== RARS, Uncharacterized protein, Sus scrofa [A0A5G2RDY5] ==

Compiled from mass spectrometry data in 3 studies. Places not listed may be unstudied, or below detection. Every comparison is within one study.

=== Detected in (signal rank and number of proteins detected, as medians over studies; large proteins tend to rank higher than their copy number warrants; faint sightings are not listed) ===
* proximal colon — rank 500 of 3500 (1 study)
* duodenum — rank 550 of 3500 (1 study)
* distal colon — rank 580 of 3200 (1 study)
* jejunum — rank 640 of 3500 (1 study)
* ileum — rank 740 of 3300 (1 study)
* stomach fundus — rank 660 of 2400 (1 study)
* stomach pylorus — rank 810 of 3000 (1 study)
* left atrium — rank 1100 of 5200 (1 study)
* cecum — rank 930 of 3500 (1 study)
* peripheral blood mononuclear cells — rank 870 of 2800 (1 study)
* right atrium — rank 1200 of 5200 (1 study)
* right ventricle — rank 1400 of 5000 (1 study)
* left ventricle — rank 1600 of 5000 (1 study)